Protein composition of splenocytes from uninfected female BALB/c mice (rows 1–343 of 1031)

Spleens were taken from uninfected female BALB/c mice that served as controls in a study of Schistosoma mansoni infection, a blood fluke whose eggs provoke strong immune responses and enlargement of the liver and spleen. The organs were gently homogenised and the red blood cells lysed with ammonium chloride, so the material is mainly the nucleated spleen cells (lymphocytes, myeloid cells and others) rather than intact tissue. Protein abundance was estimated by label-free spectral counting.

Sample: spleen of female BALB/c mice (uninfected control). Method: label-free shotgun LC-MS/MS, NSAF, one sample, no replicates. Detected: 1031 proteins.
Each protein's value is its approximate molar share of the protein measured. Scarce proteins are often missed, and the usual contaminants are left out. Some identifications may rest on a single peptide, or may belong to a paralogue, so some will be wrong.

gene,accession,name,share (%)
H4c1,P62806,Histone H4,4.5
H2bc18,Q64525,Histone H2B type 2-B,2.4
Hist1h2br,Q8CBB6,Histone H2B,2.3
H2afj,A0A0N4SV66,Histone H2A,2
H2bc26,Q8CGP0,Histone H2B type 3-B,2
Hist1h2af,Q8CGP5,Histone H2A type 1-F,1.9
Hist2h2aa1,Q6GSS7,Histone H2A type 2-A,1.9
H2ax,P27661,Histone H2AX,1.7
Actb,B2RRX1,"Actin, beta",1.4
H2ac21,Q64522,Histone H2A type 2-B,1.4
Actg1,G3UYG0,"Actin, cytoplasmic 2",1.3
H3c2,P84228,Histone H3.2,1.1
H2az2,Q3THW5,Histone H2A.V,1.1
H3-5,P02301,Histone H3.3C,0.95
H3c1,P68433,Histone H3.1,0.94
Hbb-b1,P02088,Hemoglobin subunit beta-1,0.87
Tmsb4x,P20065,Thymosin beta-4,0.86
H2afz,G3UWL7,Histone H2A,0.81
Pfn1,P62962,Profilin-1,0.68
Hbbt1,A8DUK4,Beta-globin,0.68
H1-2,P15864,Histone H1.2,0.67
Rps27a,P62983,Ubiquitin-ribosomal protein eS31 fusion protein,0.67
Hba,P01942,Hemoglobin subunit alpha,0.66
Hbb-b2,P02089,Hemoglobin subunit beta-2,0.64
S100a9,Q3UP42,Protein S100-A9,0.61
Hist1h1d,Q149Z9,Histone H1.3,0.59
Hmgb1,P63158,High mobility group protein B1,0.55
H1-4,P43274,Histone H1.4,0.55
Ppia,Q5SVY2,Peptidyl-prolyl cis-trans isomerase,0.53
Cfl1,F8WGL3,Cofilin-1,0.47
Ngp,O08692,Neutrophilic granule protein,0.46
Ptma,P26350,Prothymosin alpha,0.41
H1-5,P43276,Histone H1.5,0.41
Gapdh,S4R257,Glyceraldehyde-3-phosphate dehydrogenase,0.41
S100a8,P27005,Protein S100-A8,0.41
Hmgb2,P30681,High mobility group protein B2,0.41
H1-1,P43275,Histone H1.1,0.36
Arhgdib,Q61599,Rho GDP-dissociation inhibitor 2,0.33
Tpm3,P21107,Tropomyosin alpha-3 chain,0.32
Ywhaz,P63101,14-3-3 protein zeta/delta,0.3
Cotl1,Q544F6,Coactosin-like protein,0.3
Srsf1,Q6PDM2,Serine/arginine-rich splicing factor 1,0.27
Coro1a,O89053,Coronin-1A,0.27
Msn,P26041,Moesin,0.26
EG433182,Q5FW97,Alpha-enolase,0.26
Hspa8,P63017,Heat shock cognate 71 kDa protein,0.26
Rplp2,P99027,Large ribosomal subunit protein P2,0.26
Hnrnpa2b1,O88569,Heterogeneous nuclear ribonucleoproteins A2/B1,0.25
Lcp1,Q61233,Plastin-2,0.25
Macroh2a1,Q9QZQ8,Core histone macro-H2A.1,0.25
Vim,P20152,Vimentin,0.24
Myl6,Q60605,Myosin light polypeptide 6,0.24
Tmsb10,Q6ZWY8,Thymosin beta-10,0.24
Calm1,Q3UKW2,Calmodulin,0.24
Mdh2,P08249,"Malate dehydrogenase, mitochondrial",0.24
Hspe1,Q64433,"10 kDa heat shock protein, mitochondrial",0.23
Arhgdia,Q99PT1,Rho GDP-dissociation inhibitor 1,0.23
Lmnb1,P14733,Lamin-B1,0.23
Pdia3,P27773,Protein disulfide-isomerase A3,0.22
Rap1a,A0A0G2JDL9,"MCG10748, isoform CRA_b",0.22
Hsp90ab1,Q71LX8,Heat shock protein 84b,0.22
Rps4x,Q545X8,40S ribosomal protein S4,0.22
Nme1,P15532,Nucleoside diphosphate kinase A,0.21
Tagln2,Q9WVA4,Transgelin-2,0.21
Prdx1,P35700,Peroxiredoxin-1,0.21
Tubb5,P99024,Tubulin beta-5 chain,0.21
Hmga1,P17095,High mobility group protein HMG-I/HMG-Y,0.2
Sh3bgrl3,Q91VW3,SH3 domain-binding glutamic acid-rich-like protein 3,0.2
Eef1a1,P10126,Elongation factor 1-alpha 1,0.2
Pkm,P52480,Pyruvate kinase PKM,0.2
Mdh1,P14152,"Malate dehydrogenase, cytoplasmic",0.2
Rps3,Q5YLW3,40S ribosomal protein S3,0.2
Hsp90aa1,P07901,Heat shock protein HSP 90-alpha,0.19
Tubb4b,P68372,Tubulin beta-4B chain,0.19
Anp32a,D3Z7M9,Acidic leucine-rich nuclear phosphoprotein 32 family member A,0.19
Cap1,P40124,Adenylyl cyclase-associated protein 1,0.19
Prdx5,H3BJQ7,"Peroxiredoxin-5, mitochondrial",0.19
Ldha,G5E8N5,L-lactate dehydrogenase,0.19
Rac2,Q05144,Ras-related C3 botulinum toxin substrate 2,0.19
Ran,P62827,GTP-binding nuclear protein Ran,0.19
Anxa1,P10107,Annexin A1,0.19
Myh9,Q8VDD5,Myosin-9,0.18
Sod1,P08228,Superoxide dismutase [Cu-Zn],0.18
Hnrnpa3,A2AL12,Heterogeneous nuclear ribonucleoprotein A3,0.18
Rap1b,Q52L50,RAS related protein 1b,0.18
Rps8,Q497E9,40S ribosomal protein S8,0.18
Rack1,P68040,Small ribosomal subunit protein RACK1,0.18
Tkt,P40142,Transketolase,0.18
Ltf,P08071,Lactotransferrin,0.17
Tpm4,Q6IRU2,Tropomyosin alpha-4 chain,0.17
Rhoa,Q9QUI0,Transforming protein RhoA,0.17
Anxa6,F8WIT2,Annexin,0.17
Atox1,O08997,Copper transport protein ATOX1,0.17
Rps18,Q561N5,40S ribosomal protein S18,0.17
Rps28,Q059I1,40S ribosomal protein S28,0.16
Rpl30,P62889,Large ribosomal subunit protein eL30,0.16
Atp5f1b,P56480,"ATP synthase F(1) complex catalytic subunit beta, mitochondrial",0.16
Rpl26,Q4FZH2,60S ribosomal protein L26,0.16
Gimap4,Q99JY3,GTPase IMAP family member 4,0.16
Rps16,P14131,Small ribosomal subunit protein uS9,0.16
Rpl27,Q5BLJ9,60S ribosomal protein L27,0.16
Rps9,Q6ZWN5,Small ribosomal subunit protein uS4,0.16
Ncl,P09405,Nucleolin,0.16
Prdx6,O08709,Peroxiredoxin-6,0.16
Rpl6,P47911,Large ribosomal subunit protein eL6,0.16
Tuba1a,P68369,Tubulin alpha-1A chain,0.15
Atp5f1a,Q03265,"ATP synthase F(1) complex subunit alpha, mitochondrial",0.15
Actn1,Q7TPR4,Alpha-actinin-1,0.15
Actr3,Q99JY9,Actin-related protein 3,0.15
Ywhab,Q9CQV8,14-3-3 protein beta/alpha,0.15
Myl12b,Q3THE2,Myosin regulatory light chain 12B,0.15
Hnrnpk,B2M1R6,Heterogeneous nuclear ribonucleoprotein K,0.15
Calr,P14211,Calreticulin,0.15
Slc25a5,P51881,ADP/ATP translocase 2,0.15
Wdr1,O88342,WD repeat-containing protein 1,0.15
Lgals1,P16045,Galectin-1,0.14
Rpl27a,P14115,Large ribosomal subunit protein uL15,0.14
Eif5a,P63242,Eukaryotic translation initiation factor 5A-1,0.14
Rps19,S4R223,40S ribosomal protein S19,0.14
Samhd1,Q60710,Deoxynucleoside triphosphate triphosphohydrolase SAMHD1,0.14
Serpinb1a,Q9D154,Leukocyte elastase inhibitor A,0.14
Ndufa4,Q62425,Cytochrome c oxidase subunit NDUFA4,0.14
Rps12,P63323,Small ribosomal subunit protein eS12,0.14
Tpi1,P17751,Triosephosphate isomerase,0.14
Myl12a,Q6ZWQ9,"Myosin, light chain 12A, regulatory, non-sarcomeric",0.14
Rps23,P62267,Small ribosomal subunit protein uS12,0.14
Rpl7,P14148,Large ribosomal subunit protein uL30,0.14
Rps3a,P97351,Small ribosomal subunit protein eS1,0.14
Ywhae,P62259,14-3-3 protein epsilon,0.14
Rpl23,A2A6F8,60S ribosomal protein L23,0.14
Lsp1,P19973,Lymphocyte-specific protein 1,0.14
Capza2,D6RCW7,F-actin-capping protein subunit alpha-2,0.14
Cbx3,Q9DCC5,Cbx3 protein,0.13
Anp32b,Q9EST5,Acidic leucine-rich nuclear phosphoprotein 32 family member B,0.13
Hnrnpf,Q9Z2X1,Heterogeneous nuclear ribonucleoprotein F,0.13
Psme1,Q5HZK3,"Proteasome (Prosome, macropain) 28 subunit, alpha",0.13
Pgk1,P09411,Phosphoglycerate kinase 1,0.13
Park7,Q99LX0,Parkinson disease protein 7 homolog,0.13
Aldoa,A6ZI44,Fructose-bisphosphate aldolase,0.13
Ywhag,P61982,14-3-3 protein gamma,0.13
Tuba4a,A0A0A0MQA5,Tubulin alpha-4A chain,0.13
Gpx1,P11352,Glutathione peroxidase 1,0.13
Npm1,Q9DAY9,Nucleophosmin,0.13
H2-Ab1,P01921,"H-2 class II histocompatibility antigen, A-D beta chain",0.13
Gm20390,E9PZF0,Nucleoside diphosphate kinase,0.13
Gm10020,E9QAZ2,Ribosomal protein L15,0.13
Rpl13a,Q5M9M0,60S ribosomal protein L13a,0.13
Camp,P51437,Cathelicidin antimicrobial peptide,0.13
Rps13,Q5BLJ7,40S ribosomal protein S13,0.13
Rps11,P62281,Small ribosomal subunit protein uS17,0.13
Pgam1,Q3U7Z6,Phosphoglycerate mutase,0.13
Capzb,P47757,F-actin-capping protein subunit beta,0.13
Capza1,Q5RKN9,"Capping protein (Actin filament) muscle Z-line, alpha 1",0.13
Rpl6l,E9PUX4,60S ribosomal protein L6,0.13
Gdi2,Q61598,Rab GDP dissociation inhibitor beta,0.13
Cox6b1,P56391,Cytochrome c oxidase subunit 6B1,0.13
Snrpg,P62309,Small nuclear ribonucleoprotein G,0.13
Sub1,P11031,Activated RNA polymerase II transcriptional coactivator p15,0.13
Rpl28,Q5M9J8,60S ribosomal protein L28,0.13
Rps25,Q58EA6,40S ribosomal protein S25,0.13
Snrpd3,P62320,Small nuclear ribonucleoprotein Sm D3,0.13
Rpl35a,Q6ZWX1,60S ribosomal protein L35a,0.13
Rpl38,Q9JJI8,Large ribosomal subunit protein eL38,0.13
Clic1,Q9Z1Q5,Chloride intracellular channel protein 1,0.12
Fbl,P35550,rRNA 2'-O-methyltransferase fibrillarin,0.12
Arf1,P84078,ADP-ribosylation factor 1,0.12
Rpsa,P14206,Small ribosomal subunit protein uS2,0.12
Snu13,Q9D0T1,NHP2-like protein 1,0.12
Tpm1,E9Q455,Tropomyosin alpha-1 chain,0.12
Rpl18a,P62717,Large ribosomal subunit protein eL20,0.12
Rps7,P62082,Small ribosomal subunit protein eS7,0.12
Ywhah,P68510,14-3-3 protein eta,0.12
Akr1b1,P45376,Aldo-keto reductase family 1 member B1,0.12
Hnrnpd,F6ZV59,Heterogeneous nuclear ribonucleoprotein D0,0.12
Arpc2,D3YXG6,Actin-related protein 2/3 complex subunit 2,0.12
Rpl4,Q9D8E6,Large ribosomal subunit protein uL4,0.12
Rpl12,Q5BLK0,60S ribosomal protein L12,0.12
Ezr,P26040,Ezrin,0.11
Psma7,Q9Z2U0,Proteasome subunit alpha type-7,0.11
Rpl10,Q6ZWV3,Large ribosomal subunit protein uL16,0.11
Thy1,P01831,Thy-1 membrane glycoprotein,0.11
Arpc4,P59999,Actin-related protein 2/3 complex subunit 4,0.11
Rpl31,A0A0A6YX26,60S ribosomal protein L31,0.11
Ighm,P01872,Immunoglobulin heavy constant mu,0.11
Arpc1b,Q91Z25,Actin-related protein 2/3 complex subunit 1B,0.11
Ptpn6,P29351,Tyrosine-protein phosphatase non-receptor type 6,0.11
Cycs,P62897,"Cytochrome c, somatic",0.11
Snrpd1,P62315,Small nuclear ribonucleoprotein Sm D1,0.11
Eef2,P58252,Elongation factor 2,0.11
Hcls1,E9Q4E5,Hematopoietic lineage cell-specific protein,0.11
Ywhaq,F6VW30,14-3-3 protein theta,0.11
Cox6c,Q9CPQ1,Cytochrome c oxidase subunit 6C,0.11
Mtpn,P62774,Myotrophin,0.11
Ube2n,P61089,Ubiquitin-conjugating enzyme E2 N,0.11
Lsm6,Q542U7,"LSM6 homolog, U6 small nuclear RNA associated (S. cerevisiae)",0.11
Prg2,Q545D8,Bone marrow proteoglycan,0.11
Ppib,Q9DCY1,Peptidyl-prolyl cis-trans isomerase,0.11
Srsf3,P84104,Serine/arginine-rich splicing factor 3,0.11
Hspa2,P17156,Heat shock-related 70 kDa protein 2,0.11
Rpl7a,P12970,Large ribosomal subunit protein eL8,0.11
Ahcy,P50247,Adenosylhomocysteinase,0.11
Pebp1,P70296,Phosphatidylethanolamine-binding protein 1,0.11
Rpl3,P27659,Large ribosomal subunit protein uL3,0.11
PSME2b,Q5SVP3,"MCG22048, isoform CRA_c",0.1
Mif,P34884,Macrophage migration inhibitory factor,0.1
Rps17,Q5M9L7,40S ribosomal protein S17,0.1
Ptbp1,P17225,Polypyrimidine tract-binding protein 1,0.1
Hnrnpu,Q8VEK3,Heterogeneous nuclear ribonucleoprotein U,0.1
Ddx39b,Q9Z1N5,Spliceosome RNA helicase Ddx39b,0.1
Rpl19,P84099,Large ribosomal subunit protein eL19,0.1
Vdac2,Q60930,Non-selective voltage-gated ion channel VDAC2,0.1
Ube2l3,P68037,Ubiquitin-conjugating enzyme E2 L3,0.1
Rps2,Q58EU3,40S ribosomal protein S2,0.1
Vcp,Q01853,Transitional endoplasmic reticulum ATPase,0.1
Rps14,P62264,Small ribosomal subunit protein uS11,0.1
Snrpd2,P62317,Small nuclear ribonucleoprotein Sm D2,0.1
Aldh2,Q544B1,"Aldehyde dehydrogenase 2, mitochondrial, isoform CRA_b",0.1
Actn4,Q3ULT2,Actinin alpha 4,0.1
Rpl21,O09167,Large ribosomal subunit protein eL21,0.1
Rpl5,P47962,Large ribosomal subunit protein uL18,0.099
Hnrnpa1,Q5EBP8,Heterogeneous nuclear ribonucleoprotein A1,0.099
Rps21,Q9CQR2,Small ribosomal subunit protein eS21,0.098
Ube2i,P63280,SUMO-conjugating enzyme UBC9,0.098
Dynll2,Q9D0M5,"Dynein light chain 2, cytoplasmic",0.098
Set,Q9EQU5,Protein SET,0.098
S100a11,P50543,Protein S100-A11,0.098
Rpl18,Q58EW0,60S ribosomal protein L18,0.097
Uqcrq,Q9CQ69,Cytochrome b-c1 complex subunit 8,0.097
Anxa5,P48036,Annexin A5,0.097
Lyz2,P08905,Lysozyme C-2,0.096
Chil3,O35744,Chitinase-like protein 3,0.096
Anxa2,Q542G9,Annexin,0.095
Hdgf,P51859,Hepatoma-derived growth factor,0.095
Tmpo,Q61029,"Lamina-associated polypeptide 2, isoforms beta/delta/epsilon/gamma",0.093
Rcc2,Q8BK67,Protein RCC2,0.093
Gpi,P06745,Glucose-6-phosphate isomerase,0.093
Mpo,P11247,Myeloperoxidase,0.093
Rpl10a,Q5XJF6,Ribosomal protein,0.093
Atp5pd,Q9DCX2,"ATP synthase peripheral stalk subunit d, mitochondrial",0.092
Arpc5,Q9CPW4,Actin-related protein 2/3 complex subunit 5,0.092
Rpl9,P51410,Large ribosomal subunit protein uL6,0.091
Ca2,P00920,Carbonic anhydrase 2,0.091
Rpl34,Q9D1R9,Large ribosomal subunit protein eL34,0.09
Prdx2,Q61171,Peroxiredoxin-2,0.09
Arpc3,Q9JM76,Actin-related protein 2/3 complex subunit 3,0.089
P01915,P01915,"H-2 class II histocompatibility antigen, E-D beta chain",0.089
Rpl17,Q9CPR4,Large ribosomal subunit protein uL22,0.088
Phb2,Q3V235,Prohibitin 2,0.088
Ddx39a,Q8VDW0,ATP-dependent RNA helicase DDX39A,0.088
Rpl22,Q4VAG4,60S ribosomal protein L22,0.087
Arf5,P84084,ADP-ribosylation factor 5,0.087
Sumo2,P61957,Small ubiquitin-related modifier 2,0.087
Gnai2,P08752,Guanine nucleotide-binding protein G(i) subunit alpha-2,0.087
Rpl13,P47963,Large ribosomal subunit protein eL13,0.087
Hnrnph1,Q8C2Q7,Heterogeneous nuclear ribonucleoprotein H,0.087
Slc25a4,P48962,ADP/ATP translocase 1,0.086
Etfb,Q9DCW4,Electron transfer flavoprotein subunit beta,0.086
Srsf2,Q62093,Serine/arginine-rich splicing factor 2,0.085
Cox4i1,A2RSV8,"Cytochrome c oxidase subunit 4 isoform 1, mitochondrial",0.085
Ddx5,Q8BTS0,DEAD (Asp-Glu-Ala-Asp) box polypeptide 5,0.085
Glo1,A5GZX3,Lactoylglutathione lyase,0.085
Actr2,Q5SW83,ARP2 actin-related protein 2 homolog (Yeast),0.085
Hspd1,P63038,"60 kDa heat shock protein, mitochondrial",0.084
Epx,P49290,Eosinophil peroxidase,0.083
Rps26,P62855,Small ribosomal subunit protein eS26,0.083
Hnrnpab,Q99020,Heterogeneous nuclear ribonucleoprotein A/B,0.083
Arf4,Q14BR4,ADP-ribosylation factor 4,0.083
Eef1g,Q9D8N0,Elongation factor 1-gamma,0.082
Rdx,P26043,Radixin,0.082
Flna,Q8BTM8,Filamin-A,0.082
Sri,Q6P069,Sorcin,0.081
Elane,Q3UP87,Neutrophil elastase,0.081
Txn,P10639,Thioredoxin,0.081
Nop56,Q9D6Z1,Nucleolar protein 56,0.08
Phb1,P67778,Prohibitin 1,0.079
Dynll1,P63168,"Dynein light chain 1, cytoplasmic",0.079
P4hb,P09103,Protein disulfide-isomerase,0.079
Ptms,Q9D0J8,Parathymosin,0.079
Rpl8,P62918,Large ribosomal subunit protein uL2,0.079
Prdx3,P20108,"Thioredoxin-dependent peroxide reductase, mitochondrial",0.078
Rps5,P97461,Small ribosomal subunit protein uS7,0.078
Capg,Q99LB4,"Capping protein (Actin filament), gelsolin-like",0.078
Rab14,Q50HX4,RAB14 protein,0.078
Glud1,P26443,"Glutamate dehydrogenase 1, mitochondrial",0.078
Rpl24,Q8BP67,Large ribosomal subunit protein eL24,0.077
Gm8730,E9Q070,60S acidic ribosomal protein P0,0.077
Gzma,P11032,Granzyme A,0.077
Lbr,Q3U9G9,Delta(14)-sterol reductase LBR,0.077
Aco2,Q99KI0,"Aconitate hydratase, mitochondrial",0.077
Nhp2,Q9CRB2,H/ACA ribonucleoprotein complex subunit 2,0.076
Got2,P05202,"Aspartate aminotransferase, mitochondrial",0.076
Hnrnpl,G5E924,Heterogeneous nuclear ribonucleoprotein L,0.076
Rplp1,Q58E35,60S acidic ribosomal protein P1,0.075
Lta4h,P24527,Leukotriene A-4 hydrolase,0.075
Acaa2,Q8BWT1,"3-ketoacyl-CoA thiolase, mitochondrial",0.074
Tpt1,P63028,Translationally-controlled tumor protein,0.074
Rps10,Q5M9K7,40S ribosomal protein S10,0.074
Tardbp,Q544R5,"MCG16669, isoform CRA_b",0.074
Uqcrc2,Q9DB77,"Cytochrome b-c1 complex subunit 2, mitochondrial",0.074
Dcps,Q9DAR7,m7GpppX diphosphatase,0.073
Rps20,P60867,Small ribosomal subunit protein uS10,0.073
Rps15a,Q5M9M4,40S ribosomal protein S15a,0.073
2700094K13Rik,A0A087WPM0,Protein 2700094K13Rik,0.073
Hsp90b1,Q3UAD6,Endoplasmin,0.073
Pgls,Q9CQ60,6-phosphogluconolactonase,0.072
Ppp1ca,P62137,Serine/threonine-protein phosphatase PP1-alpha catalytic subunit,0.072
Pcbp1,P60335,Poly(rC)-binding protein 1,0.072
Lsm8,Q6ZWM4,U6 snRNA-associated Sm-like protein LSm8,0.072
Gstp1,P19157,Glutathione S-transferase P 1,0.071
Psmb3,Q9R1P1,Proteasome subunit beta type-3,0.071
Sh3bgrl,Q9JJU8,Adapter Sh3bgrl,0.071
Psma3,O70435,Proteasome subunit alpha type-3,0.07
Ptges3,Q9R0Q7,Prostaglandin E synthase 3,0.07
Gm10073,E9Q3T0,Protein Gm10073,0.07
Rnh1,Q91VI7,Ribonuclease inhibitor,0.07
Uba1,B9EHN0,"Ubiquitin-activating enzyme E1, Chr X",0.069
Nedd8,Q3UI46,Ubiquitin-like protein NEDD8,0.069
Atic,Q9CWJ9,Bifunctional purine biosynthesis protein ATIC,0.069
Rbm3,Q545K5,"MCG116386, isoform CRA_a",0.069
Rps24,P62849,Small ribosomal subunit protein eS24,0.069
Rab7a,P51150,Ras-related protein Rab-7a,0.069
Ear1,P97426,Eosinophil cationic protein 1,0.068
Ppp1cc,P63087,Serine/threonine-protein phosphatase PP1-gamma catalytic subunit,0.068
Vdac3-ps1,A0A140T8V3,Protein Vdac3-ps1,0.067
Eif4a1,Q5F2A7,Eukaryotic initiation factor 4A-I,0.067
Cyrib,Q921M7,CYFIP-related Rac1 interactor B,0.067
Hnrnpc,Q9Z204,Heterogeneous nuclear ribonucleoproteins C1/C2,0.066
Hnrnpa0,Q9CX86,Heterogeneous nuclear ribonucleoprotein A0,0.066
Psmb1,O09061,Proteasome subunit beta type-1,0.066
Phf5a,P83870,PHD finger-like domain-containing protein 5A,0.066
Hnrnpm,Q9D0E1,Heterogeneous nuclear ribonucleoprotein M,0.065
Atp5po,Q9DB20,"ATP synthase peripheral stalk subunit OSCP, mitochondrial",0.065
H2-K1,P01902,"H-2 class I histocompatibility antigen, K-D alpha chain",0.064
Hp1bp3,Z4YKB8,Heterochromatin protein 1-binding protein 3,0.064
Rpl23a-ps3,A0A140T8M7,Protein Rpl23a-ps3,0.063
Adh5,Q6P5I3,S-(hydroxymethyl)glutathione dehydrogenase,0.063
Stmn1,P54227,Stathmin,0.062
S100a13,A0A0A0MQ90,Protein S100-A13,0.062
Apex1,Q544Z7,DNA-(apurinic or apyrimidinic site) lyase,0.062
C1qbp,Q8R5L1,"Complement component 1 Q subcomponent-binding protein, mitochondrial",0.062
Pa2g4,P50580,Proliferation-associated protein 2G4,0.062
Twf2,Q9Z0P5,Twinfilin-2,0.062
Cbx1,P83917,Chromobox protein homolog 1,0.062

Core histones and cytoplasmic actins lead the list, as expected for small, nucleus-rich lymphocytes, alongside leukocyte cytoskeletal proteins such as coronin-1A, Rho GDP-dissociation inhibitor 2 and thymosin beta-4. Neutrophil granule proteins (S100-A8, S100-A9 and neutrophilic granule protein) rank high, reflecting myeloid cells in the spleen. Haemoglobin chains remain prominent despite red-cell lysis, and some muscle actin entries likely arise from peptides shared with cytoplasmic actins.